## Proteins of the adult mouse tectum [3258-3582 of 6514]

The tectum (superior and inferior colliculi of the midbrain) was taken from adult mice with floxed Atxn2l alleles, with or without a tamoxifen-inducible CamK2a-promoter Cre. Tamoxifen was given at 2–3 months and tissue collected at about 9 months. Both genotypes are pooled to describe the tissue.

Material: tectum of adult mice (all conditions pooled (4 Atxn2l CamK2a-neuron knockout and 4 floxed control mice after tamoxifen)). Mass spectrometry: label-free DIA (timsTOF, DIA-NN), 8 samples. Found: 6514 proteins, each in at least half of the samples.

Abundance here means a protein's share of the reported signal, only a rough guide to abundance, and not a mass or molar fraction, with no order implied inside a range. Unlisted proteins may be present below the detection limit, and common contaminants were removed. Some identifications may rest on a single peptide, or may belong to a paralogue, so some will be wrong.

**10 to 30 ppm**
{"gene name": "ABLIM3", "protein": "", "organism": ""}
{"gene name": "ADAM9", "protein": "", "organism": ""}
{"gene name": "ADGRG1", "protein": "", "organism": ""}
{"gene name": "ADHFE1", "protein": "", "organism": ""}
{"gene name": "ADPRS", "protein": "", "organism": ""}
{"gene name": "AGO1", "protein": "", "organism": ""}
{"gene name": "AIF1", "protein": "", "organism": ""}
{"gene name": "ALDH9A1", "protein": "", "organism": ""}
{"gene name": "AMER2", "protein": "", "organism": ""}
{"gene name": "AMOT", "protein": "", "organism": ""}
{"gene name": "AMOTL1", "protein": "", "organism": ""}
{"gene name": "ANAPC4", "protein": "", "organism": ""}
{"gene name": "ANKRD13A", "protein": "", "organism": ""}
{"gene name": "ANXA4", "protein": "", "organism": ""}
{"gene name": "APBB2", "protein": "", "organism": ""}
{"gene name": "APC", "protein": "", "organism": ""}
{"gene name": "ARFGAP2", "protein": "", "organism": ""}
{"gene name": "ARHGAP12", "protein": "", "organism": ""}
{"gene name": "ARHGAP26", "protein": "", "organism": ""}
{"gene name": "ARHGEF17", "protein": "", "organism": ""}
{"gene name": "ARHGEF2", "protein": "", "organism": ""}
{"gene name": "ARMCX3", "protein": "", "organism": ""}
{"gene name": "ASTN2", "protein": "", "organism": ""}
{"gene name": "ATP6AP1", "protein": "", "organism": ""}
{"gene name": "ATP6AP2", "protein": "", "organism": ""}
{"gene name": "ATRX", "protein": "", "organism": ""}
{"gene name": "BICD1", "protein": "", "organism": ""}
{"gene name": "BICD2", "protein": "", "organism": ""}
{"gene name": "BMERB1", "protein": "", "organism": ""}
{"gene name": "BRINP1", "protein": "", "organism": ""}
{"gene name": "C9orf72", "protein": "", "organism": ""}
{"gene name": "CACNA1A", "protein": "", "organism": ""}
{"gene name": "CACNG3", "protein": "", "organism": ""}
{"gene name": "CAPN1", "protein": "", "organism": ""}
{"gene name": "CBX1", "protein": "", "organism": ""}
{"gene name": "CCDC90B", "protein": "", "organism": ""}
{"gene name": "CCNY", "protein": "", "organism": ""}
{"gene name": "CD2AP", "protein": "", "organism": ""}
{"gene name": "CHAMP1", "protein": "", "organism": ""}
{"gene name": "CHM", "protein": "", "organism": ""}
{"gene name": "CHMP1B", "protein": "", "organism": ""}
{"gene name": "CIAO1", "protein": "", "organism": ""}
{"gene name": "CIAO2B", "protein": "", "organism": ""}
{"gene name": "CLCN6", "protein": "", "organism": ""}
{"gene name": "CLIC6", "protein": "", "organism": ""}
{"gene name": "CLPX", "protein": "", "organism": ""}
{"gene name": "CMBL", "protein": "", "organism": ""}
{"gene name": "CNN1", "protein": "", "organism": ""}
{"gene name": "CNNM1", "protein": "", "organism": ""}
{"gene name": "CNPY3", "protein": "", "organism": ""}
{"gene name": "CNTN4", "protein": "", "organism": ""}
{"gene name": "COPS7B", "protein": "", "organism": ""}
{"gene name": "COQ3", "protein": "", "organism": ""}
{"gene name": "COQ6", "protein": "", "organism": ""}
{"gene name": "COQ8A", "protein": "", "organism": ""}
{"gene name": "CORO2A", "protein": "", "organism": ""}
{"gene name": "CPLX3", "protein": "", "organism": ""}
{"gene name": "CPNE5", "protein": "", "organism": ""}
{"gene name": "CRELD2", "protein": "", "organism": ""}
{"gene name": "CSNK1A1", "protein": "", "organism": ""}
{"gene name": "CSPG4", "protein": "", "organism": ""}
{"gene name": "CTIF", "protein": "", "organism": ""}
{"gene name": "CTNNA3", "protein": "", "organism": ""}
{"gene name": "CTTNBP2NL", "protein": "", "organism": ""}
{"gene name": "CYP46A1", "protein": "", "organism": ""}
{"gene name": "DDX50", "protein": "", "organism": ""}
{"gene name": "DGKD", "protein": "", "organism": ""}
{"gene name": "DGKG", "protein": "", "organism": ""}
{"gene name": "DIPK1B", "protein": "", "organism": ""}
{"gene name": "DMAC2", "protein": "", "organism": ""}
{"gene name": "DMWD", "protein": "", "organism": ""}
{"gene name": "DNAJB12", "protein": "", "organism": ""}
{"gene name": "DNAJB6", "protein": "", "organism": ""}
{"gene name": "DNAJC16", "protein": "", "organism": ""}
{"gene name": "DNER", "protein": "", "organism": ""}
{"gene name": "DOCK1", "protein": "", "organism": ""}
{"gene name": "DOCK10", "protein": "", "organism": ""}
{"gene name": "ECHDC1", "protein": "", "organism": ""}
{"gene name": "EDF1", "protein": "", "organism": ""}
{"gene name": "EFL1", "protein": "", "organism": ""}
{"gene name": "EGFR", "protein": "", "organism": ""}
{"gene name": "EIF2B1", "protein": "", "organism": ""}
{"gene name": "EIF2B2", "protein": "", "organism": ""}
{"gene name": "ELMO2", "protein": "", "organism": ""}
{"gene name": "ELP3", "protein": "", "organism": ""}
{"gene name": "EML4", "protein": "", "organism": ""}
{"gene name": "ENY2", "protein": "", "organism": ""}
{"gene name": "EPB41L4B", "protein": "", "organism": ""}
{"gene name": "EPM2AIP1", "protein": "", "organism": ""}
{"gene name": "F8A3", "protein": "", "organism": ""}
{"gene name": "FBLL1", "protein": "", "organism": ""}
{"gene name": "FBXL15", "protein": "", "organism": ""}
{"gene name": "FCHO2", "protein": "", "organism": ""}
{"gene name": "FGD4", "protein": "", "organism": ""}
{"gene name": "FLAD1", "protein": "", "organism": ""}
{"gene name": "FLNC", "protein": "", "organism": ""}
{"gene name": "FMN2", "protein": "", "organism": ""}
{"gene name": "FRYL", "protein": "", "organism": ""}
{"gene name": "FUBP3", "protein": "", "organism": ""}
{"gene name": "FXN", "protein": "", "organism": ""}
{"gene name": "GABRB3", "protein": "", "organism": ""}
{"gene name": "GALK2", "protein": "", "organism": ""}
{"gene name": "GCC2", "protein": "", "organism": ""}
{"gene name": "GDE1", "protein": "", "organism": ""}
{"gene name": "GGPS1", "protein": "", "organism": ""}
{"gene name": "GID8", "protein": "", "organism": ""}
{"gene name": "GIGYF2", "protein": "", "organism": ""}
{"gene name": "GIT2", "protein": "", "organism": ""}
{"gene name": "GLRA1", "protein": "", "organism": ""}
{"gene name": "GLRA3", "protein": "", "organism": ""}
{"gene name": "GNG10", "protein": "", "organism": ""}
{"gene name": "GNPDA2", "protein": "", "organism": ""}
{"gene name": "GPX3", "protein": "", "organism": ""}
{"gene name": "GRAMD4", "protein": "", "organism": ""}
{"gene name": "GTF2F2", "protein": "", "organism": ""}
{"gene name": "GTF3C4", "protein": "", "organism": ""}
{"gene name": "GUCY1A1", "protein": "", "organism": ""}
{"gene name": "HDAC5", "protein": "", "organism": ""}
{"gene name": "HEATR5B", "protein": "", "organism": ""}
{"gene name": "HEXA", "protein": "", "organism": ""}
{"gene name": "HOOK1", "protein": "", "organism": ""}
{"gene name": "HSD17B11", "protein": "", "organism": ""}
{"gene name": "HTATSF1", "protein": "", "organism": ""}
{"gene name": "ICA1", "protein": "", "organism": ""}
{"gene name": "ICMT", "protein": "", "organism": ""}
{"gene name": "INSR", "protein": "", "organism": ""}
{"gene name": "ITSN2", "protein": "", "organism": ""}
{"gene name": "KALRN", "protein": "", "organism": ""}
{"gene name": "KCNA4", "protein": "", "organism": ""}
{"gene name": "KCNB1", "protein": "", "organism": ""}
{"gene name": "KCNC1", "protein": "", "organism": ""}
{"gene name": "KCNH7", "protein": "", "organism": ""}
{"gene name": "KHDRBS2", "protein": "", "organism": ""}
{"gene name": "KIAA1549L", "protein": "UPF0606 protein KIAA1549L homolog isoform X2", "organism": "Odocoileus virginianus"}
{"gene name": "KIF13B", "protein": "", "organism": ""}
{"gene name": "KLHDC2", "protein": "", "organism": ""}
{"gene name": "KSR2", "protein": "", "organism": ""}
{"gene name": "LAMP5", "protein": "", "organism": ""}
{"gene name": "LCLAT1", "protein": "", "organism": ""}
{"gene name": "LEMD3", "protein": "", "organism": ""}
{"gene name": "LGMN", "protein": "", "organism": ""}
{"gene name": "LMAN2L", "protein": "", "organism": ""}
{"gene name": "LRRC40", "protein": "", "organism": ""}
{"gene name": "LRRC73", "protein": "", "organism": ""}
{"gene name": "LYSMD2", "protein": "", "organism": ""}
{"gene name": "LZIC", "protein": "", "organism": ""}
{"gene name": "MAIP1", "protein": "", "organism": ""}
{"gene name": "MAOA", "protein": "", "organism": ""}
{"gene name": "MAP2K5", "protein": "", "organism": ""}
{"gene name": "MAP2K7", "protein": "", "organism": ""}
{"gene name": "MAP3K7", "protein": "", "organism": ""}
{"gene name": "MAPK9", "protein": "", "organism": ""}
{"gene name": "MFSD6", "protein": "", "organism": ""}
{"gene name": "MPP7", "protein": "", "organism": ""}
{"gene name": "MRPL19", "protein": "", "organism": ""}
{"gene name": "MRPL41", "protein": "", "organism": ""}
{"gene name": "MRPS16", "protein": "", "organism": ""}
{"gene name": "MRPS5", "protein": "", "organism": ""}
{"gene name": "MTA1", "protein": "", "organism": ""}
{"gene name": "MTA2", "protein": "", "organism": ""}
{"gene name": "MTFP1", "protein": "", "organism": ""}
{"gene name": "MVB12B", "protein": "", "organism": ""}
{"gene name": "MYL6B", "protein": "", "organism": ""}
{"gene name": "MYL9", "protein": "", "organism": ""}
{"gene name": "MYO1B", "protein": "", "organism": ""}
{"gene name": "NAA30", "protein": "", "organism": ""}
{"gene name": "NAA35", "protein": "", "organism": ""}
{"gene name": "NAGA", "protein": "", "organism": ""}
{"gene name": "NARS2", "protein": "", "organism": ""}
{"gene name": "NCK2", "protein": "", "organism": ""}
{"gene name": "NDUFAF6", "protein": "", "organism": ""}
{"gene name": "NDUFAF8", "protein": "", "organism": ""}
{"gene name": "NELFB", "protein": "", "organism": ""}
{"gene name": "NELL2", "protein": "", "organism": ""}
{"gene name": "NHSL2", "protein": "", "organism": ""}
{"gene name": "NLGN1", "protein": "", "organism": ""}
{"gene name": "NOLC1", "protein": "", "organism": ""}
{"gene name": "NOSIP", "protein": "", "organism": ""}
{"gene name": "NPC1", "protein": "", "organism": ""}
{"gene name": "NPTXR", "protein": "", "organism": ""}
{"gene name": "OLFM3", "protein": "", "organism": ""}
{"gene name": "OTUD7B", "protein": "", "organism": ""}
{"gene name": "PAK5", "protein": "", "organism": ""}
{"gene name": "PALD1", "protein": "", "organism": ""}
{"gene name": "PBDC1", "protein": "", "organism": ""}
{"gene name": "PCDH9", "protein": "", "organism": ""}
{"gene name": "PCIF1", "protein": "", "organism": ""}
{"gene name": "PCNA", "protein": "", "organism": ""}
{"gene name": "PDLIM1", "protein": "", "organism": ""}
{"gene name": "PDPK1", "protein": "", "organism": ""}
{"gene name": "PEX11B", "protein": "", "organism": ""}
{"gene name": "PGS1", "protein": "", "organism": ""}
{"gene name": "PHF14", "protein": "", "organism": ""}
{"gene name": "PIGS", "protein": "", "organism": ""}
{"gene name": "PIR", "protein": "", "organism": ""}
{"gene name": "PLCD1", "protein": "", "organism": ""}
{"gene name": "PLEKHA1", "protein": "", "organism": ""}
{"gene name": "PLEKHD1", "protein": "", "organism": ""}
{"gene name": "PLPPR4", "protein": "", "organism": ""}
{"gene name": "PLXNA2", "protein": "", "organism": ""}
{"gene name": "POLR2B", "protein": "", "organism": ""}
{"gene name": "POLR2L", "protein": "", "organism": ""}
{"gene name": "PPP1R12B", "protein": "", "organism": ""}
{"gene name": "PPP1R14B", "protein": "", "organism": ""}
{"gene name": "PRKAB2", "protein": "", "organism": ""}
{"gene name": "PRKACA", "protein": "", "organism": ""}
{"gene name": "PRMT8", "protein": "", "organism": ""}
{"gene name": "PRODH", "protein": "", "organism": ""}
{"gene name": "PRPF4B", "protein": "", "organism": ""}
{"gene name": "PTGR3", "protein": "", "organism": ""}
{"gene name": "PTN", "protein": "", "organism": ""}
{"gene name": "PTPN9", "protein": "", "organism": ""}
{"gene name": "PTPRG", "protein": "", "organism": ""}
{"gene name": "PTRH1", "protein": "", "organism": ""}
{"gene name": "QARS1", "protein": "", "organism": ""}
{"gene name": "QRICH1", "protein": "", "organism": ""}
{"gene name": "RAB3IP", "protein": "", "organism": ""}
{"gene name": "RABIF", "protein": "", "organism": ""}
{"gene name": "RALBP1", "protein": "", "organism": ""}
{"gene name": "RALYL", "protein": "", "organism": ""}
{"gene name": "RAP2C", "protein": "", "organism": ""}
{"gene name": "RAPH1", "protein": "", "organism": ""}
{"gene name": "RASGRP2", "protein": "", "organism": ""}
{"gene name": "RASSF2", "protein": "", "organism": ""}
{"gene name": "RBBP6", "protein": "", "organism": ""}
{"gene name": "RBBP7", "protein": "", "organism": ""}
{"gene name": "RBM17", "protein": "", "organism": ""}
{"gene name": "RBM22", "protein": "", "organism": ""}
{"gene name": "RBM26", "protein": "", "organism": ""}
{"gene name": "RCAN1", "protein": "", "organism": ""}
{"gene name": "RGMA", "protein": "", "organism": ""}
{"gene name": "RIMKLA", "protein": "", "organism": ""}
{"gene name": "RIMS2", "protein": "", "organism": ""}
{"gene name": "RIPOR1", "protein": "", "organism": ""}
{"gene name": "RMND5A", "protein": "", "organism": ""}
{"gene name": "RNF40", "protein": "", "organism": ""}
{"gene name": "RNF7", "protein": "", "organism": ""}
{"gene name": "RPL38", "protein": "", "organism": ""}
{"gene name": "RPS6KA3", "protein": "", "organism": ""}
{"gene name": "RTN4IP1", "protein": "", "organism": ""}
{"gene name": "RUNDC3B", "protein": "", "organism": ""}
{"gene name": "S100a16", "protein": "Protein S100", "organism": "Cephalopterus ornatus"}
{"gene name": "SAP30L", "protein": "", "organism": ""}
{"gene name": "SCARB2", "protein": "", "organism": ""}
{"gene name": "SEC23B", "protein": "", "organism": ""}
{"gene name": "SELENBP1", "protein": "", "organism": ""}
{"gene name": "SEPSECS", "protein": "", "organism": ""}
{"gene name": "SEPTIN10", "protein": "", "organism": ""}
{"gene name": "SERINC1", "protein": "", "organism": ""}
{"gene name": "SF3B4", "protein": "", "organism": ""}
{"gene name": "SH3PXD2A", "protein": "", "organism": ""}
{"gene name": "SHTN1", "protein": "", "organism": ""}
{"gene name": "SLC25A16", "protein": "", "organism": ""}
{"gene name": "SLC25A23", "protein": "", "organism": ""}
{"gene name": "SLC44A2", "protein": "", "organism": ""}
{"gene name": "SLC4A5", "protein": "", "organism": ""}
{"gene name": "SLU7", "protein": "", "organism": ""}
{"gene name": "SMAD1", "protein": "", "organism": ""}
{"gene name": "SMARCD1", "protein": "", "organism": ""}
{"gene name": "SNRK", "protein": "", "organism": ""}
{"gene name": "SNTB1", "protein": "", "organism": ""}
{"gene name": "SNX24", "protein": "", "organism": ""}
{"gene name": "SNX25", "protein": "", "organism": ""}
{"gene name": "SNX9", "protein": "", "organism": ""}
{"gene name": "SPCS2", "protein": "", "organism": ""}
{"gene name": "STK25", "protein": "", "organism": ""}
{"gene name": "STMN4", "protein": "", "organism": ""}
{"gene name": "STOM", "protein": "", "organism": ""}
{"gene name": "STX8", "protein": "", "organism": ""}
{"gene name": "SURF4", "protein": "", "organism": ""}
{"gene name": "SYAP1", "protein": "", "organism": ""}
{"gene name": "SYNPO", "protein": "", "organism": ""}
{"gene name": "SYT12", "protein": "", "organism": ""}
{"gene name": "TBC1D15", "protein": "", "organism": ""}
{"gene name": "TBC1D17", "protein": "", "organism": ""}
{"gene name": "TBC1D9B", "protein": "", "organism": ""}
{"gene name": "TBPL1", "protein": "", "organism": ""}
{"gene name": "TENM4", "protein": "", "organism": ""}
{"gene name": "TEX2", "protein": "", "organism": ""}
{"gene name": "THOC3", "protein": "", "organism": ""}
{"gene name": "THUMPD1", "protein": "", "organism": ""}
{"gene name": "TIAM1", "protein": "", "organism": ""}
{"gene name": "TIMM8B", "protein": "", "organism": ""}
{"gene name": "TJP3", "protein": "", "organism": ""}
{"gene name": "Tmem167a", "protein": "Protein kish", "organism": "Cricetulus griseus"}
{"gene name": "TMEM178A", "protein": "Transmembrane protein 178A", "organism": "Apteryx mantelli"}
{"gene name": "TMEM87A", "protein": "", "organism": ""}
{"gene name": "TNPO2", "protein": "", "organism": ""}
{"gene name": "TNRC6B", "protein": "", "organism": ""}
{"gene name": "TOMM6", "protein": "", "organism": ""}
{"gene name": "TP53BP1", "protein": "", "organism": ""}
{"gene name": "TPH1", "protein": "", "organism": ""}
{"gene name": "TPMT", "protein": "", "organism": ""}
{"gene name": "TRA2A", "protein": "", "organism": ""}
{"gene name": "TRAPPC11", "protein": "", "organism": ""}
{"gene name": "TRAPPC2L", "protein": "", "organism": ""}
{"gene name": "TRIM46", "protein": "", "organism": ""}
{"gene name": "TRIP12", "protein": "", "organism": ""}
{"gene name": "TSC1", "protein": "", "organism": ""}
{"gene name": "TTC3", "protein": "", "organism": ""}
{"gene name": "TTC5", "protein": "", "organism": ""}
{"gene name": "TTC9B", "protein": "", "organism": ""}
{"gene name": "TTC9C", "protein": "", "organism": ""}
{"gene name": "TTYH1", "protein": "", "organism": ""}
{"gene name": "TUBAL3", "protein": "", "organism": ""}
{"gene name": "UBE3C", "protein": "", "organism": ""}
{"gene name": "UBP1", "protein": "", "organism": ""}
{"gene name": "UBXN7", "protein": "", "organism": ""}
{"gene name": "UCKL1", "protein": "", "organism": ""}
{"gene name": "UFL1", "protein": "", "organism": ""}
{"gene name": "UFSP2", "protein": "", "organism": ""}
{"gene name": "ULK3", "protein": "", "organism": ""}
{"gene name": "UNK", "protein": "", "organism": ""}
{"gene name": "VAMP3", "protein": "", "organism": ""}
{"gene name": "VPS37B", "protein": "", "organism": ""}
{"gene name": "VSTM2L", "protein": "", "organism": ""}
{"gene name": "WDR11", "protein": "", "organism": ""}
{"gene name": "WDR20", "protein": "", "organism": ""}
{"gene name": "WDR45", "protein": "", "organism": ""}
{"gene name": "WIPI2", "protein": "", "organism": ""}
{"gene name": "WWC1", "protein": "", "organism": ""}
{"gene name": "YTHDC2", "protein": "", "organism": ""}
{"gene name": "ZER1", "protein": "", "organism": ""}
{"gene name": "ZW10", "protein": "", "organism": ""}
{"gene name": "ZYG11B", "protein": "", "organism": ""}